JEQ12_008066 Cytoplasmic dynein 1 heavy chain 1, Ovis aries

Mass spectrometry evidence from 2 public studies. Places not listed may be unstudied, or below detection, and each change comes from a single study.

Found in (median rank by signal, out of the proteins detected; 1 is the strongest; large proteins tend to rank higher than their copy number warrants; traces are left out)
- liver [no. 470 of 4800 (1 study)]

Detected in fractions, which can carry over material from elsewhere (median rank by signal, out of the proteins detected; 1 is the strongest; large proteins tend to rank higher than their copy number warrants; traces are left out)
- amniotic epithelial cells, culture medium [no. 140 of 2400 (1 study)]
- amniotic epithelial cells, microvesicle-depleted culture medium [no. 250 of 2100 (1 study)]